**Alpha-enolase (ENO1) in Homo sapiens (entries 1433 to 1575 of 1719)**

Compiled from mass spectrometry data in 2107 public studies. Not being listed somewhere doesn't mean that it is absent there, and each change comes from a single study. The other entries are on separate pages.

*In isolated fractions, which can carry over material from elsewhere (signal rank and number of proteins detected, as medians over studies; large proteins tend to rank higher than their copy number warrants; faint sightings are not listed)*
aortic valve, core matrisome extract: no. 170 of 740 (1 study)
Caco-2 cells, membranes: no. 320 of 2600 (1 study)
kidney tubulointerstitium, extracellular matrix-enriched fraction: no. 240 of 1500 (1 study)
breast fibroblasts, extracellular vesicles: no. 210 of 1100 (1 study)
MCF7 cells, membrane and organelle fraction: no. 270 of 1800 (1 study)
HEK293T cells, mitochondria: no. 340 of 2800 (3 studies, 120 to 760)
skeletal muscle, mitochondria-enriched fraction: no. 210 of 1100 (1 study)
blood plasma, depleted of abundant proteins: no. 210 of 1000 (9 studies, middle half 120 to 240)
T128 cells, cell surface: no. 350 of 2800 (1 study)
U2OS cells, mitochondrial membranes: no. 400 of 3600 (1 study)
dermal fibroblasts, extracellular matrix: no. 250 of 1400 (1 study)
blood serum, depleted of abundant proteins: no. 220 of 1100 (4 studies, 90 to 260)
subventricular zone, extracellular matrix: no. 180 of 700 (1 study)
IMR-90 cells, insoluble fraction: no. 590 of 7300 (1 study)
cerebrospinal fluid, extracellular vesicles: no. 210 of 880 (2 studies, 70 to 340)
SK-N-AS cells, plasma membrane: no. 470 of 4400 (1 study)
endometrial tumor, extracellular vesicles: no. 220 of 900 (1 study)
cerebrospinal fluid, bead-enriched fraction: no. 220 of 880 (1 study)
frontal cortex, extracellular matrix: no. 230 of 900 (1 study)
HEK293 cells, Sarkosyl-soluble fraction: no. 460 of 3300 (1 study)
cerebral cortex, microvessels: no. 620 of 6100 (1 study)
rhabdomyosarcoma cells, membranes: no. 560 of 4500 (1 study)
glomerulus, extracellular matrix-enriched fraction: no. 280 of 1100 (1 study)
Huh7 cells, polysomes: no. 290 of 1100 (1 study)
cerebral cortex, sarkosyl-insoluble fraction: no. 400 of 1800 (1 study)
lung adenocarcinoma cell lines, membranes: no. 450 of 2200 (1 study)
fetal cortex cerebroids, insoluble extracellular matrix fraction: no. 490 of 2500 (1 study)
N/TERT keratinocytes, cell surface: no. 550 of 2800 (1 study)
SH-SY5Y cells, cell surface: no. 510 of 2300 (1 study)
HAP1 cells, nucleus: no. 540 of 2400 (1 study)
brain microvessels, microvessels: no. 450 of 1600 (1 study)
MDA-MB-231 cells, mitochondria: no. 520 of 2100 (1 study)
MCF-12F cells, mitochondria: no. 570 of 2100 (1 study)
PNT2 cells, membranes: no. 730 of 3000 (1 study)
SK-BR-3 cells, membranes: no. 670 of 2500 (1 study)
SHEP21N cells, membranes: no. 850 of 3200 (1 study)
foreskin fibroblasts, nucleus: no. 1000 of 4500 (1 study)
HEK293 cells, chromatin: no. 1200 of 4500 (1 study)

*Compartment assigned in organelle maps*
cytosol: U2OS cells, HFFF2 cells, HEK293 cells, SGBS adipocytes, SGBS preadipocytes, THP-1 cells, iNeurons, HaCaT cells, CFBE41o- cells, A549 cells
cytoplasm: MRC-5 cells, fibroblasts, liver

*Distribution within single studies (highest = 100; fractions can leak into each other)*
haematopoietic and lymphoid cancer cell lines 100, kidney cancer cell lines 73, prostate cancer cell lines 68, thyroid cancer cells 63, down to biliary tract cancer cell lines 28
fractions of HEK293 cells: cytosol 100, whole 63, plasma membrane 25, crude membranes 16
BT-549 cells 100, HCC70 cells 91, SK-BR-3 cells 81, HCC1954 cells 67, down to HCC1569 cells 50
MDA-MB-157 cells 100, SUM149PT cells 63, HCC1143 cells 54, HCC38 cells 54, down to CAL-51 cells 40
BT-549 cells 100, MDA-MB-231 cells 86, HCC2157 cells 56, HCC1937 cells 56, down to SUM185PE cells 41
neural progenitor cells 100, induced pluripotent stem cells 98, cortical neurons 38
EBV B lymphoblastoid cells cell surface 100, KOPN-8 cells cell surface 79, BEL-1 cells cell surface 68, RS4;11 cells cell surface 47, down to SUP-B15 cells cell surface 15
PL-21 cells 100, HEL92.1.7 cells 98, MM1 cells 96, MOLM-13 cells 94, down to OCI-AML2 cells 45
ALL-SIL cells 100, BE-13 cells 96, DND-41 cells 91, NALL-1 cells 82, down to MOLT-3 cells 37
KYSE-270 cells 100, COR-L24 cells 62, SU.86.86 cells 53, TT cells 24
2102Ep cells 100, embryonic stem cells 46, foreskin fibroblasts 45
fractions of trophectoderm stem cells: extracellular vesicles 100, whole 97, nanovesicles 4
CAL-33 cells 100, Jurkat cells 72, HEK293T cells 64, SK-N-AS cells 42
U2OS cells 100, RPE1 cells 74, HCT116 cells 69, HEK293T cells 46
SNU-387 cells 100, HLE cells 50, HuH-1 cells 46, HLF cells 44, down to Hep3B cells 20
U266 cells extracellular vesicles 100, MM.1S cells extracellular vesicles 72, H929 cells extracellular vesicles 25
PANC-1 cells 100, HPAC cells 66, Panc 10.05 cells 56, MIA PaCa-2 cells 50, down to AsPC-1 cells 33
SNU-387 cells 100, PH5CM-LTb1 cells 64, PH5CH-LTm cells 61, HLE cells 50, down to Hep3B cells 20
GIN28 cells 100, GIN31 cells 58, astrocytes 44, GIN8 cells 37
GIN28 cells membranes 100, GIN31 cells membranes 45, astrocytes membranes 35, GIN8 cells membranes 32
KURAMOCHI cells 100, NIH:OVCAR-3 cells 98, SK-OV-3 cells 89, OVSAHO cells 82, down to CaOV3 cells 25
red blood cells 100, reticulocytes 58, bone marrow reticulocytes 49
fractions of neural stem cells: cytosol 100, whole 90, nucleus 27
fractions of DiFi cells: extracellular vesicles 100, non-vesicular fraction 61, heavy extracellular vesicles 17
fractions of HEK293T cells: whole 100, microsomes 85, REEP5-positive ER membrane vesicles 27
fractions of HEK293T cells: whole 100, microsomes 69, SEC61b-positive ER membrane vesicles 29
fractions of aorta: whole extract 100, anion exchange late peak 50, anion exchange early peak 46
fractions of MDA-MB-231 cells: large extracellular vesicles 100, motile vesicles 77, blebbisomes 48, small extracellular vesicles 42

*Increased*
PeS-9 (4 µM, 48 h) vs DMSO vehicle — human 22Rv1 prostate cancer cells — 1.5x (n=3)
about 31-33 weeks vs about 20 weeks of gestation — albumin-depleted amniotic fluid from pregnant women — 1.5x (n=7)
EBV infection (2 days) vs uninfected — primary B cells isolated from human peripheral blood and cultured — 1.4x (n=3)
EBV infection (4 days) vs uninfected — primary B cells isolated from human peripheral blood and cultured — 1.5x (n=3)
EBV infection (7 days) vs uninfected — primary B cells isolated from human peripheral blood and cultured — 1.7x (n=3)
EBV infection (14 days) vs uninfected — primary B cells isolated from human peripheral blood and cultured — 1.7x (n=3)
EBV infection (28 days) vs uninfected — primary B cells isolated from human peripheral blood and cultured — 1.6x (n=3)
activated platelet-rich plasma vs platelet-poor plasma — blood plasma fractions of elderly patients after depletion of abundant proteins — 6.9x (n=32)
7 days storage vs immediate processing, citrate tube — large extracellular vesicles isolated from blood plasma of healthy adults — 2.5x (n=3)
preterm vs term birth, on day 1 of life — circulating extracellular vesicles from blood plasma of preterm neonates vs circulating extracellular vesicles from blood plasma of term neonates — 2.2x (n=5)
COVID-19 patients vs healthy controls — high-abundance-protein-depleted serum from adult humans — 1.4x (n=7)
end of surgery vs before surgery — serum of patients undergoing elective major surgery — 1.9x (n=20)
anoxia vs 20% oxygen — cultured human bone marrow mesenchymal stem cells — 1.9x (n=3)
ischemia vs 20% oxygen — cultured human bone marrow mesenchymal stem cells — 1.7x (n=3)
BT-549 triple-negative breast cancer cells vs non-tumorigenic MCF-10A cells — human BT-549 breast cancer cells vs human MCF-10A breast epithelial cells — 1.7x (n=9)
3D culture vs 2D culture — human C3A hepatocellular carcinoma cells — 2.1x (n=3)
SARS-CoV-2 infection (24 h) vs mock — human Calu-3 cells — 2.6x (n=3)
day 43 vs day 0 of differentiation — human cerebral organoids derived from stem cells — 1.6x (n=4)
day 70 vs day 0 of differentiation — human cerebral organoids derived from stem cells — 1.7x (n=4)
day 120 vs day 0 of differentiation — human cerebral organoids derived from stem cells — 1.7x (n=4)
0.1% blood spike-in vs no blood — cerebrospinal fluid from human donors — 1.8x (n=4)
1% blood spike-in vs no blood — cerebrospinal fluid from human donors — 3.4x (n=4)
subarachnoid hemorrhage vs control — cerebrospinal fluid from human patients — 2.1x (n=4)
wild-type anastellin (30 µM, 24 h) vs untreated — conditioned basal media from primary human coronary artery smooth muscle cells — 2.2x (n=3)
P2 + P5 peptides vs untreated — secreted proteins in serum-free culture supernatant of primary human dermal fibroblasts — 3.3x (n=3)
3D bioreactor vs 2D plate culture, supermeres — conditioned medium of human DiFi colorectal cancer cells — 2.4x (n=3)
chloroquine vs untreated, both DDI2 knockout — human Hap1 cells — 1.5x (n=2)
E326K GCase overexpression vs empty vector — human Flp-In T-REx HEK293 cells inducibly expressing V5-FLAG-tagged GCase or empty vector — 1.4x (n=2)
TSPAN2 overexpression vs CD63 overexpression — extracellular vesicles from human HEK-293T cells — 2x (n=3)
10 µM tebufenpyrad (24 h) vs DMSO solvent control — culture medium of differentiated human HepaRG cells — 1.9x (n=3)
PHD2 and GSTP1 double knockout vs control — human HT29 colorectal cancer cells — 1.6x (n=3)
Zika virus infection vs mock, in empty-vector control cells — human Huh7.5 hepatoma cells transduced with lentivirus — 1.9x (n=4)
dengue virus 2 infection vs mock, in empty-vector control cells — human Huh7.5 hepatoma cells transduced with lentivirus — 1.6x (n=5)
day 4 of differentiation vs day 0 iPSCs — human Ff-I01 iPSCs differentiated into hepatocyte-like cells in 2D culture — 1.6x (n=2)
ATP6V1E1 knockdown vs non-targeting control — lysosomes isolated by Lyso-IP from human K562 CRISPRi cells (total lysosomal extract) — 1.9x (n=3)
lung adenocarcinoma vs matched adjacent normal lung — surgically resected lung tissue from lung adenocarcinoma patients — 2.1x (n=22)
CL1-5 cell line vs CL1-0 cell line — membrane proteins from human lung adenocarcinoma cell lines — 2.6x (n=3)
long-term estrogen-deprived (LTED) vs parental, both serum-starved and unstimulated — human MCF7 breast cancer cells — 1.7x (n=3)
tamoxifen-resistant (TAMR) vs parental, both serum-starved and unstimulated — human MCF7 breast cancer cells — 1.8x (n=3)
long-term estrogen-deprived (LTED) cells in their own estrogen-free medium vs parental cells in normal medium — human MCF7 breast cancer cells — 1.8x (n=3)
long-term estrogen deprivation vs parental regular medium — human MCF7 breast cancer cells — 2.1x (n=3)
radioresistant vs parental (radiosensitive) — human MDA-MB-231 triple-negative breast cancer cells — 1.6x (n=3)
formalin-fixed paraffin-embedded vs fresh frozen preservation — WHO grade I meningioma tumour tissue from patients — 1.6x (n=8)
interferon gamma (M1 polarisation) vs M-CSF-only control — surface proteins of human monocyte-derived macrophages differentiated in culture from CD14+ blood monocytes — 2.1x (n=2)
M2c (M-CSF, then IL-10) vs M1 (GM-CSF, then LPS and IFN-γ) — primary human monocyte-derived macrophages differentiated in vitro from blood CD14+ monocytes — 2.3x (n=4)
3D neurosphere culture vs 2D monolayer culture — iPSC-derived neural stem cells from human donors — 1.7x (n=5)
pancreatoblastoma vs normal — formalin-fixed paraffin-embedded pancreas tissue from people — 1.9x (n=9)
pancreatic ductal adenocarcinoma vs normal — formalin-fixed paraffin-embedded pancreas tissue from people — 2.4x (n=9)
cisplatin-induced drug-resistant cells vs parental — single human PC3 prostate cancer cells — 1.7x (n=72)
STAU1 knockdown vs control — human RD embryonal rhabdomyosarcoma cells — 1.5x (n=3)
erythrocytes vs circulating reticulocytes — human erythrocytes isolated from peripheral blood vs human circulating reticulocytes isolated from peripheral blood — 1.8x (n=4)
formic acid vs water resuspension of the pellet — proteinase K-resistant amyloid-enriched pellet from human RT4 bladder cancer cells — 9.8x (n=3)
7 days after wounding vs 1 day after wounding — full-thickness skin biopsies from leg wounds of healthy older adults — 1.5x (n=14)
postoperative leakage vs no leakage, day 3 after surgery — postoperative abdominal drain fluid from patients after pancreatic surgery — 1.8x (n=14)
semantic dementia vs non-demented controls — laser-microdissected grey matter of temporal cortex from human post-mortem brain — 2.7x (n=22)
early-onset Alzheimer's disease vs age-matched cognitively unimpaired younger controls — post-mortem middle temporal lobe grey matter from human donors — 3.8x (n=11)
late-onset Alzheimer's disease vs age-matched cognitively unimpaired older controls — post-mortem middle temporal lobe grey matter from human donors — 1.9x (n=31)
H2O2 (60 min) vs untreated — chromatin fraction of human U2OS cells — 2.4x (n=4)
etoposide-resistant WERI-ETOR vs parental WERI-RB1 — human WERI-RB1 retinoblastoma cells — 1.6x (n=5)

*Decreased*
22Rv1 prostate cancer cells vs benign RWPE-1 cells, both in MEM — human 22Rv1 prostate cancer cells vs human RWPE-1 benign prostate epithelial cells — 2.4x (n=3)
osteogenic induction for 14 days vs growth medium (day 0), mock control cells — human ASC/TERT1 adipose-derived mesenchymal stem cells carrying an empty vector — 1.7x (n=3)
osteogenic induction for 14 days vs growth medium (day 0), control shRNA cells — human ASC/TERT1 adipose-derived mesenchymal stem cells carrying a control shRNA vector — 1.8x (n=3)
development group (neonates and infants) vs children and adults — brain microvessels isolated from post-mortem human cortex — 3.3x (n=10)
neurons vs neural progenitor cells — cortical neurons differentiated from human induced pluripotent stem cells vs neural progenitor cells differentiated from human induced pluripotent stem cells — 2.6x (n=6)
cortical organoids (BrainPhys medium) vs undifferentiated iPSCs — 10-week cortical organoids differentiated from human induced pluripotent stem cells vs human induced pluripotent stem cells (UCLiOO017-A-1 line) — 1.9x (n=3)
STM METTL3 inhibitor vs DMSO — cultured human cells — 1.4x (n=4)
doxycycline-induced anti-PRSS35 shRNA vs anti-PRSS35 shRNA without doxycycline (DMSO) — extracellular matrix purified from cultured human dermal fibroblasts with inducible shRNA, treated with sorbitol — 1.7x (n=3)
14 days of differentiation (PBS) vs undifferentiated — human neural stem cells differentiated in culture for 14 days vs human neural stem cells in culture — 2x (n=3)
90 days of differentiation vs undifferentiated stem cells — human neocortex-derived neuroepithelial stem cell cultures — 1.5x (n=3)
Barrett's esophagus vs normal esophagus — esophageal biopsies from humans — 1.7x (n=5)
cPDS vs untreated — human HEK293T cells — 1.6x (n=5)
MG132 (from 2 h after infection) vs no MG132, in vaccinia virus infection at 12 h — human HFFF-TERT fibroblasts — 1.5x (n=3)
Torin2 (24 h) vs DMSO — human HMC3 microglial cells — 1.6x (n=3)
Ngn2-induced neurons (18 days) vs hiPSCs — human hiPSC-derived Ngn2-induced neurons vs human hiPSCs — 5x (n=2)
day 4 vs day 0 of neuronal differentiation — H9 human embryonic stem cells differentiating into induced neurons by NGN2 induction — 1.6x (n=2)